Title: Rattus norvegicus Cd200 OX-2 membrane glycoprotein [P04218]

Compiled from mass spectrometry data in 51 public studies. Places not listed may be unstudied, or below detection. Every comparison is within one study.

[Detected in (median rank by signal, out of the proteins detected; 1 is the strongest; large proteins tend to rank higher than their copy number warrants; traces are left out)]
  glomerulus; no. 330 of 6200 (1 study)
  cortical neurons; no. 620 of 3300 (2 studies, 520 to 720)
  medial amygdala; no. 740 of 4500 (1 study)
  INS-1E cells; no. 1200 of 10000 (1 study)
  nucleus accumbens; no. 990 of 5900 (2 studies, 890 to 1100)
  urine; no. 680 of 1900 (1 study)
  cerebral cortex; no. 1100 of 3900 (1 study)
  frontal cortex; no. 1400 of 5800 (2 studies, 1300 to 1500)
  brain; no. 1000 of 2800 (7 studies, 460 to 1900)
  spinal cord; no. 1400 of 5500 (4 studies, 600 to 2700)
  neocortex; no. 1100 of 3300 (1 study)
  hippocampus; no. 1300 of 4400 (9 studies, middle half 1100 to 1700)
  kidney tubules; no. 1600 of 5900 (1 study)
  medial prefrontal cortex; no. 1500 of 4500 (1 study)
  neurointermediate lobe of pituitary; no. 2200 of 7400 (2 studies, 1700 to 2800)
  submandibular gland; no. 1800 of 4700 (1 study)
  lateral septum; no. 1700 of 3800 (1 study)
  Sertoli cells; no. 2200 of 4400 (1 study)
  kidney; no. 3000 of 7600 (2 studies, 2900 to 3200)
  thymus; no. 2300 of 3800 (1 study)
  trigeminal ganglion; no. 2600 of 4800 (1 study)
  cerebellum molecular layer; no. 3000 of 5100 (1 study)
  cerebellar white matter; no. 3000 of 4900 (1 study)
  heart; no. 3200 of 4600 (3 studies, 1500 to 3500)
  left ventricle; no. 3600 of 5400 (1 study)
  right atrium; no. 3900 of 5700 (1 study)
  bone marrow mesenchymal stromal cells; no. 4900 of 7300 (1 study)

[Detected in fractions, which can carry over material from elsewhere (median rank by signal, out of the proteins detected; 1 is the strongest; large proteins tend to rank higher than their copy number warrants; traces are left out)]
  cortical neurons, cell surface; no. 63 of 830 (1 study)
  L6 myoblasts, membranes; no. 220 of 6200 (1 study)
  brain, synaptic vesicles; no. 270 of 2300 (2 studies, 240 to 290)
  frontal cortex, synaptosomes; no. 830 of 6700 (1 study)
  INS-1E cells, membranes; no. 1100 of 9300 (1 study)
  hippocampus, synaptoneurosomes; no. 740 of 3800 (1 study)
  INS-1E cells, nucleus; no. 1200 of 9300 (1 study)
  striatum, membranes; no. 720 of 2400 (1 study)

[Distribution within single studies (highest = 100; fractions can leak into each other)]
  brain 100, spleen 13, lung 11, kidney 10
  microvascular fragment spheroids 100, angiotumoroids 12
  fractions of INS-1E cells: nucleus 100, membranes 64, whole 62, cytoplasm 6

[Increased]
  angiotumoroids of primary rat breast tumor cells co-cultured with adipose-derived microvascular fragments in low-attachment culture vs spheroids of primary rat breast tumor cells grown in low-attachment culture | angiotumoroid (tumor cells plus microvascular fragments) vs tumor cell spheroid | quantified only in Angiotumoroid (n=4)
  lung tissue of rats | 24 h after oleic acid vs before treatment | 1.5× (n=3)
  rat alveolar macrophage NR8383 cells | iE-DAP (24 h) vs untreated | 2× (n=4)

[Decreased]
  angiotumoroids of primary rat breast tumor cells co-cultured with adipose-derived microvascular fragments in low-attachment culture vs spheroids of rat adipose-derived microvascular fragments grown in low-attachment culture | angiotumoroid (tumor cells plus microvascular fragments) vs microvascular fragment spheroid | 7.7× (n=4)
  membrane-enriched fraction of rat L6 myoblast cell line differentiated into myotubes | 3 days of differentiation vs undifferentiated myoblasts | 1.4× (n=3)
  membrane-enriched fraction of rat L6 myoblast cell line differentiated into myotubes | 7-day myotubes vs undifferentiated myoblasts | 1.9× (n=3)

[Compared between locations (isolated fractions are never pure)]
  Rattus norvegicus brain | synaptic vesicle fraction vs synaptosome fraction | 1.6× higher (n=3)
  Rattus norvegicus INS-1E cells | cytoplasm vs total lysate | 13× lower (n=3)
  Rattus norvegicus | tubules vs glomeruli, after ex vivo perifusion | 9.7× lower (n=3)
  Rattus norvegicus | liver vs brain | quantified only in brain (n=8, technical repeats)